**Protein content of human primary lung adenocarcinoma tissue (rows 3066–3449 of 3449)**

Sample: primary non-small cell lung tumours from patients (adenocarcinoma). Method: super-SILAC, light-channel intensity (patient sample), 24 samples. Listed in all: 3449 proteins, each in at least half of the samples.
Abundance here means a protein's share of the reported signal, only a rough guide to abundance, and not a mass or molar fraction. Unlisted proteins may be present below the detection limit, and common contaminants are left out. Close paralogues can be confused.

MAPRE2 [Q15555]: 4.5 ppm
COA6 [Q5JTJ3]: 4.4 ppm
SCOC [Q9UIL1]: 4.4 ppm
ATP6AP2 [O75787]: 4.4 ppm
GOLPH3L [Q9H4A5]: 4.4 ppm
SPTBN5 [Q9NRC6]: 4.4 ppm
IRGQ [Q8WZA9]: 4.4 ppm
NENF [Q9UMX5]: 4.4 ppm
DOLPP1 [Q86YN1]: 4.4 ppm
COG3 [Q96JB2]: 4.4 ppm
TIMMDC1 [Q9NPL8]: 4.4 ppm
MRRF [Q96E11]: 4.4 ppm
PMM2 [O15305]: 4.3 ppm
NCF2 [P19878]: 4.3 ppm
RBM27 [Q9P2N5]: 4.3 ppm
GPC1 [P35052]: 4.3 ppm
QNG1 [Q5T6V5]: 4.3 ppm
MRPL58 [Q14197]: 4.3 ppm
PDCL3 [Q9H2J4]: 4.3 ppm
ABRAXAS2 [Q15018]: 4.3 ppm
CDC73 [Q6P1J9]: 4.3 ppm
GGA1 [Q9UJY5]: 4.3 ppm
TFB2M [Q9H5Q4]: 4.2 ppm
COG2 [Q14746]: 4.2 ppm
THOC3 [Q96J01]: 4.2 ppm
VPS11 [Q9H270]: 4.2 ppm
CRLF3 [Q8IUI8]: 4.2 ppm
ALKBH5 [Q6P6C2]: 4.2 ppm
SLC27A4 [Q6P1M0]: 4.2 ppm
RELCH [Q9P260]: 4.2 ppm
PYCARD [Q9ULZ3]: 4.2 ppm
MRI1 [Q9BV20]: 4.2 ppm
PRKAB1 [Q9Y478]: 4.2 ppm
ROMO1 [P60602]: 4.1 ppm
SMARCD2 [Q92925]: 4.1 ppm
RRP1 [P56182]: 4.1 ppm
MT-ND5 [P03915]: 4.1 ppm
DHTKD1 [Q96HY7]: 4.1 ppm
NOC2L [Q9Y3T9]: 4.1 ppm
ERC1 [Q8IUD2]: 4.1 ppm
SLK [Q9H2G2]: 4.1 ppm
CCDC43 [Q96MW1]: 4.1 ppm
ZCCHC8 [Q6NZY4]: 4.1 ppm
ECE1 [P42892]: 4.1 ppm
DHODH [Q02127]: 4.1 ppm
PUM2 [Q8TB72]: 4.1 ppm
PEX3 [P56589]: 4 ppm
UXS1 [Q8NBZ7]: 4 ppm
VPS36 [Q86VN1]: 4 ppm
OGFR [Q9NZT2]: 4 ppm
ELMO1 [Q92556]: 4 ppm
RHEB [Q15382]: 4 ppm
AATF [Q9NY61]: 4 ppm
ELOVL1 [Q9BW60]: 4 ppm
PPP2R1B [P30154]: 4 ppm
SPTA1 [P02549]: 4 ppm
AAR2 [Q9Y312]: 4 ppm
RBM17 [Q96I25]: 3.9 ppm
NBEAL2 [Q6ZNJ1]: 3.9 ppm
GPHN [Q9NQX3]: 3.9 ppm
HMG20A [Q9NP66]: 3.9 ppm
SLTM [Q9NWH9]: 3.9 ppm
C11orf98 [E9PRG8]: 3.9 ppm
HMBS [P08397]: 3.9 ppm
SARS2 [Q9NP81]: 3.9 ppm
PUS7 [Q96PZ0]: 3.9 ppm
POLR1B [Q9H9Y6]: 3.9 ppm
MFN2 [O95140]: 3.9 ppm
SMPD4 [Q9NXE4]: 3.8 ppm
PSMG3 [Q9BT73]: 3.8 ppm
STXBP1 [P61764]: 3.8 ppm
SRPK2 [P78362]: 3.8 ppm
POLR2J [P52435]: 3.8 ppm
MVD [P53602]: 3.8 ppm
COX15 [Q7KZN9]: 3.8 ppm
LRATD2 [Q96KN1]: 3.8 ppm
PNKP [Q96T60]: 3.8 ppm
YIPF6 [Q96EC8]: 3.7 ppm
NLE1 [Q9NVX2]: 3.7 ppm
HSBP1 [O75506]: 3.7 ppm
RBM7 [Q9Y580]: 3.7 ppm
H0YC42 – Tumor protein D52: 3.7 ppm
CD2BP2 [O95400]: 3.7 ppm
CHL1 [O00533]: 3.7 ppm
COMTD1 [Q86VU5]: 3.7 ppm
PAK1 [Q13153]: 3.7 ppm
CTSS [P25774]: 3.7 ppm
BAG5 [Q9UL15]: 3.7 ppm
SPART [Q8N0X7]: 3.7 ppm
FHL1 [Q13642]: 3.7 ppm
CCDC102B [Q68D86]: 3.7 ppm
CRELD2 [Q6UXH1]: 3.7 ppm
MRPL21 [Q7Z2W9]: 3.7 ppm
PNPO [Q9NVS9]: 3.7 ppm
CACNA2D1 [P54289]: 3.7 ppm
GTF3C1 [Q12789]: 3.7 ppm
UBL4A [P11441]: 3.7 ppm
RBM12B [Q8IXT5]: 3.7 ppm
WNK1 [Q9H4A3]: 3.7 ppm
UPP1 [Q16831]: 3.6 ppm
UACA [Q9BZF9]: 3.6 ppm
GPX8 [Q8TED1]: 3.6 ppm
ABHD16A [O95870]: 3.6 ppm
PUS1 [Q9Y606]: 3.6 ppm
EXOSC8 [Q96B26]: 3.6 ppm
ST14 [Q9Y5Y6]: 3.6 ppm
CERT1 [Q9Y5P4]: 3.6 ppm
NELFA [Q9H3P2]: 3.6 ppm
CUL4B [Q13620]: 3.6 ppm
DNMT1 [P26358]: 3.6 ppm
AFG2A [Q8NB90]: 3.6 ppm
LRSAM1 [Q6UWE0]: 3.5 ppm
ILKAP [Q9H0C8]: 3.5 ppm
BYSL [Q13895]: 3.5 ppm
CHCHD1 [Q96BP2]: 3.5 ppm
MCMBP [Q9BTE3]: 3.5 ppm
TLE3 [Q04726]: 3.5 ppm
RABL3 [Q5HYI8]: 3.5 ppm
NMI [Q13287]: 3.5 ppm
GUK1 [Q16774]: 3.5 ppm
QSOX2 [Q6ZRP7]: 3.5 ppm
GON7 [Q9BXV9]: 3.4 ppm
UBE2V2 [Q15819]: 3.4 ppm
RHOB [P62745]: 3.4 ppm
DHRS4/DHRS4L1 [Q9BTZ2]: 3.4 ppm
APLP2 [Q06481]: 3.4 ppm
MNAT1 [P51948]: 3.4 ppm
FASTKD2 [Q9NYY8]: 3.4 ppm
HSP90AB4P [Q58FF6]: 3.4 ppm
GPR89B/GPR89A [P0CG08]: 3.4 ppm
DCK [P27707]: 3.4 ppm
CWC27 [Q6UX04]: 3.4 ppm
PANK4 [Q9NVE7]: 3.4 ppm
POLR1A [O95602]: 3.4 ppm
XPNPEP3 [Q9NQH7]: 3.4 ppm
SNX4 [O95219]: 3.4 ppm
FAF1 [Q9UNN5]: 3.4 ppm
DDX10 [Q13206]: 3.4 ppm
LSM14A [Q8ND56]: 3.4 ppm
MXRA7 [P84157]: 3.4 ppm
CCDC86 [Q9H6F5]: 3.3 ppm
UTP15 [Q8TED0]: 3.3 ppm
AVL9 [Q8NBF6]: 3.3 ppm
AKT1 [P31749]: 3.3 ppm
PRPF38A [Q8NAV1]: 3.3 ppm
RAB3B [P20337]: 3.3 ppm
HSDL1 [Q3SXM5]: 3.3 ppm
THOC1 [Q96FV9]: 3.3 ppm
FRMD8 [Q9BZ67]: 3.3 ppm
SLC7A1 [P30825]: 3.2 ppm
OTUD6B [Q8N6M0]: 3.2 ppm
EIF4E2 [O60573]: 3.2 ppm
ZNF622 [Q969S3]: 3.2 ppm
RPRD2 [Q5VT52]: 3.2 ppm
PLCB1 [Q9NQ66]: 3.2 ppm
DBI [P07108]: 3.2 ppm
RRM2B [Q7LG56]: 3.2 ppm
TBC1D24 [Q9ULP9]: 3.2 ppm
TRIP12 [Q14669]: 3.2 ppm
PSPH [P78330]: 3.2 ppm
RIMOC1 [A6NDU8]: 3.2 ppm
NDUFAF4 [Q9P032]: 3.2 ppm
YES1 [P07947]: 3.1 ppm
EPDR1 [Q9UM22]: 3.1 ppm
MAN1B1 [Q9UKM7]: 3.1 ppm
YY2 [O15391]: 3.1 ppm
MEPCE [Q7L2J0]: 3.1 ppm
ACY1 [Q03154]: 3.1 ppm
LARP4 [Q71RC2]: 3.1 ppm
F3 [P13726]: 3.1 ppm
SMAP1 [Q8IYB5]: 3.1 ppm
NOL10 [Q9BSC4]: 3.1 ppm
MEMO1 [Q9Y316]: 3.1 ppm
GNAI1 [P63096]: 3.1 ppm
COQ9 [O75208]: 3.1 ppm
PDE4D [Q08499]: 3 ppm
NARS2 [Q96I59]: 3 ppm
TNXB [P22105]: 3 ppm
M0QYT0 – RRM domain-containing protein: 3 ppm
ZC3H18 [Q86VM9]: 3 ppm
PDK3 [Q15120]: 3 ppm
CALHM6 [Q5R3K3]: 3 ppm
PI4KA [P42356]: 3 ppm
MIPEP [Q99797]: 3 ppm
OSGEP [Q9NPF4]: 3 ppm
KDM3B [Q7LBC6]: 3 ppm
CDK9 [P50750]: 3 ppm
VWA8 [A3KMH1]: 3 ppm
PFDN4 [Q9NQP4]: 3 ppm
NOP9 [Q86U38]: 3 ppm
GET4 [Q7L5D6]: 3 ppm
CCN1 [O00622]: 2.9 ppm
DHX36 [Q9H2U1]: 2.9 ppm
TOR1A [O14656]: 2.9 ppm
CD151 [P48509]: 2.9 ppm
SNCA [P37840]: 2.9 ppm
BIRC6 [Q9NR09]: 2.9 ppm
NUDCD2 [Q8WVJ2]: 2.9 ppm
GOSR2 [O14653]: 2.9 ppm
MRPL14 [Q6P1L8]: 2.9 ppm
IPO11 [Q9UI26]: 2.8 ppm
MARCKSL1 [P49006]: 2.8 ppm
GNPAT [O15228]: 2.8 ppm
UBR5 [O95071]: 2.8 ppm
RASA1 [P20936]: 2.8 ppm
AMPD2 [Q01433]: 2.8 ppm
ARHGAP18 [Q8N392]: 2.8 ppm
SHOC2 [Q9UQ13]: 2.8 ppm
COG5 [Q9UP83]: 2.8 ppm
PCM1 [Q15154]: 2.8 ppm
YIPF4 [Q9BSR8]: 2.8 ppm
NOSIP [Q9Y314]: 2.8 ppm
STAMBP [O95630]: 2.7 ppm
SDR39U1 [Q9NRG7]: 2.7 ppm
FRYL [O94915]: 2.7 ppm
LIG1 [P18858]: 2.7 ppm
ISG15 [P05161]: 2.7 ppm
ASPSCR1 [Q9BZE9]: 2.7 ppm
RANBP3 [Q9H6Z4]: 2.7 ppm
EXOSC1 [Q9Y3B2]: 2.7 ppm
GPKOW [Q92917]: 2.7 ppm
SIN3A [Q96ST3]: 2.7 ppm
NELFCD [Q8IXH7]: 2.7 ppm
POLR1G [O15446]: 2.7 ppm
CWF19L1 [Q69YN2]: 2.7 ppm
DHX38 [Q92620]: 2.7 ppm
ARL6IP4 [Q66PJ3]: 2.7 ppm
TRIP13 [Q15645]: 2.7 ppm
CXADR [P78310]: 2.7 ppm
SELENOI [Q9C0D9]: 2.6 ppm
UBE2Q1 [Q7Z7E8]: 2.6 ppm
GIPC1 [O14908]: 2.6 ppm
EIF2D [P41214]: 2.6 ppm
MRPL47 [Q9HD33]: 2.6 ppm
SLC38A2 [Q96QD8]: 2.6 ppm
UCK2 [Q9BZX2]: 2.6 ppm
IRF9 [Q00978]: 2.6 ppm
OSBPL9 [Q96SU4]: 2.5 ppm
IFIT3 [O14879]: 2.5 ppm
EBP [Q15125]: 2.5 ppm
HYPK [Q9NX55]: 2.5 ppm
ZC3H4 [Q9UPT8]: 2.5 ppm
LRRC41 [Q15345]: 2.5 ppm
EIF4EBP1 [Q13541]: 2.5 ppm
PRXL2B [Q8TBF2]: 2.5 ppm
SEC62 [Q99442]: 2.5 ppm
STK38L [Q9Y2H1]: 2.5 ppm
GGPS1 [O95749]: 2.4 ppm
CYP4F11 [Q9HBI6]: 2.4 ppm
EXOSC3 [Q9NQT5]: 2.4 ppm
ELP3 [Q9H9T3]: 2.4 ppm
ENSA [O43768]: 2.4 ppm
SUPT6H [Q7KZ85]: 2.4 ppm
AACS [Q86V21]: 2.4 ppm
CWC15 [Q9P013]: 2.4 ppm
ARRB2 [P32121]: 2.3 ppm
PSMG1 [O95456]: 2.3 ppm
WDR4 [P57081]: 2.3 ppm
PPP1R10 [Q96QC0]: 2.3 ppm
MRPS28 [Q9Y2Q9]: 2.3 ppm
DGKA [P23743]: 2.3 ppm
PTP4A2/PTP4A1 [Q12974]: 2.3 ppm
FAM20B [O75063]: 2.3 ppm
PLCG1 [P19174]: 2.3 ppm
NCAM1 [P13591]: 2.3 ppm
SYNPO2 [Q9UMS6]: 2.2 ppm
RCL1 [Q9Y2P8]: 2.2 ppm
NTMT1 [Q9BV86]: 2.2 ppm
L2HGDH [Q9H9P8]: 2.2 ppm
RRP15 [Q9Y3B9]: 2.2 ppm
RPAP3 [Q9H6T3]: 2.2 ppm
NOL7 [Q9UMY1]: 2.2 ppm
MYO9B [Q13459]: 2.2 ppm
DCXR [Q7Z4W1]: 2.2 ppm
EXOC5 [O00471]: 2.2 ppm
ARFIP2 [P53365]: 2.2 ppm
MRM3 [Q9HC36]: 2.2 ppm
POLD2 [P49005]: 2.1 ppm
WTAP [Q15007]: 2.1 ppm
TNFAIP3 [P21580]: 2.1 ppm
RNASEH2C [Q8TDP1]: 2.1 ppm
MRPS2 [Q9Y399]: 2.1 ppm
PEX19 [P40855]: 2.1 ppm
POLR2G [P62487]: 2 ppm
FKBP9 [O95302]: 2 ppm
PAF1 [Q8N7H5]: 2 ppm
CASP3 [P42574]: 2 ppm
NCAPH [Q15003]: 2 ppm
SMARCC1 [Q92922]: 2 ppm
TMSB4X [P62328]: 2 ppm
DDX54 [Q8TDD1]: 2 ppm
BDH2 [Q9BUT1]: 2 ppm
UBE2A [P49459]: 1.9 ppm
DUSP12 [Q9UNI6]: 1.9 ppm
PLEKHA5 [Q9HAU0]: 1.9 ppm
POFUT2 [Q9Y2G5]: 1.9 ppm
STAU2 [Q9NUL3]: 1.9 ppm
FRG1 [Q14331]: 1.9 ppm
RBMS2 [Q15434]: 1.9 ppm
ALG9 [Q9H6U8]: 1.9 ppm
TSC22D1 [Q15714]: 1.9 ppm
ITPRIP [Q8IWB1]: 1.8 ppm
EPHB4 [P54760]: 1.8 ppm
SMG9 [Q9H0W8]: 1.8 ppm
TRAPPC10 [P48553]: 1.8 ppm
TRIR [Q9BQ61]: 1.8 ppm
HAGH [Q16775]: 1.8 ppm
METTL13 [Q8N6R0]: 1.8 ppm
MZT2B/MZT2A [Q6NZ67]: 1.8 ppm
MDC1 [Q14676]: 1.8 ppm
STK3 [Q13188]: 1.8 ppm
FTO [Q9C0B1]: 1.8 ppm
MEAK7 [Q6P9B6]: 1.7 ppm
EXOSC9 [Q06265]: 1.7 ppm
CMBL [Q96DG6]: 1.7 ppm
DCTD [P32321]: 1.7 ppm
RNF40 [O75150]: 1.7 ppm
RNF20 [Q5VTR2]: 1.7 ppm
GMDS [O60547]: 1.7 ppm
NUDT9 [Q9BW91]: 1.7 ppm
LIMD1 [Q9UGP4]: 1.6 ppm
TBXT [O15178]: 1.6 ppm
L1RE1 [Q9UN81]: 1.6 ppm
ANAPC7 [Q9UJX3]: 1.6 ppm
GTF3C5 [Q9Y5Q8]: 1.6 ppm
LGALS8 [O00214]: 1.6 ppm
RFK [Q969G6]: 1.6 ppm
PPWD1 [Q96BP3]: 1.6 ppm
AASDHPPT [Q9NRN7]: 1.6 ppm
PM20D2 [Q8IYS1]: 1.6 ppm
SSU72 [Q9NP77]: 1.6 ppm
FBXO22 [Q8NEZ5]: 1.5 ppm
TK1 [P04183]: 1.5 ppm
LYAR [Q9NX58]: 1.5 ppm
RBM26 [Q5T8P6]: 1.5 ppm
RIF1 [Q5UIP0]: 1.4 ppm
RNASET2 [O00584]: 1.4 ppm
QTRT1 [Q9BXR0]: 1.4 ppm
CBS [P35520]: 1.4 ppm
LPCAT4 [Q643R3]: 1.4 ppm
HEATR3 [Q7Z4Q2]: 1.4 ppm
EXOSC4 [Q9NPD3]: 1.4 ppm
POGLUT1 [Q8NBL1]: 1.4 ppm
ATP6AP1 [Q15904]: 1.4 ppm
SMAP [O00193]: 1.4 ppm
QTRT2 [Q9H974]: 1.3 ppm
HBS1L [Q9Y450]: 1.3 ppm
FAHD2A/FAHD2B [Q96GK7]: 1.3 ppm
PARD3 [Q8TEW0]: 1.3 ppm
ITPRID2 [P28290]: 1.2 ppm
TRMT61A [Q96FX7]: 1.2 ppm
CTTNBP2NL [Q9P2B4]: 1.2 ppm
GCSH [P23434]: 1.2 ppm
C11orf54 [Q9H0W9]: 1.2 ppm
REXO2 [Q9Y3B8]: 1.2 ppm
TRMT1 [Q9NXH9]: 1.2 ppm
SERPINB8 [P50452]: 1.2 ppm
DHPS [P49366]: 1.2 ppm
TRMT6 [Q9UJA5]: 1.1 ppm
TFPI2 [P48307]: 1.1 ppm
CASP4 [P49662]: 1.1 ppm
CEP170 [Q5SW79]: 1 ppm
GFM2 [Q969S9]: 1 ppm
BAZ1A [Q9NRL2]: 1 ppm
MRPL54 [Q6P161]: 0.99 ppm
DIMT1 [Q9UNQ2]: 0.97 ppm
CHMP1B [Q7LBR1]: 0.95 ppm
THBD [P07204]: 0.94 ppm
OLFML2A [Q68BL7]: 0.92 ppm
PTER [Q96BW5]: 0.82 ppm
MAGEB2 [O15479]: 0.78 ppm
PTMS [P20962]: 0.75 ppm
ANAPC1 [Q9H1A4]: 0.75 ppm
DCBLD2 [Q96PD2]: 0.73 ppm
GEMIN4 [P57678]: 0.73 ppm
RIN1 [Q13671]: 0.72 ppm
TNFRSF10B [O14763]: 0.71 ppm
NEDD1 [Q8NHV4]: 0.64 ppm
GTF2F1 [P35269]: 0.64 ppm
ECSIT [Q9BQ95]: 0.63 ppm
IRS2 [Q9Y4H2]: 0.63 ppm
PBK [Q96KB5]: 0.53 ppm
MAN2B1 [O00754]: 0.51 ppm
OGFOD1 [Q8N543]: 0.29 ppm